## adi1 Acireductone dioxygenase, Neurospora crassa

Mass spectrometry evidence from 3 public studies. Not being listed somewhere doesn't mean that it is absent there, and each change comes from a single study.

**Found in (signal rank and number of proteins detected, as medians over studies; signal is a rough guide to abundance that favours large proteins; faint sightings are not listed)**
* conidia	no. 730 of 3600 (1 study)
* mycelium	no. 810 of 3600 (1 study)
* cultured cells	no. 800 of 3200 (2 studies, 690 to 910)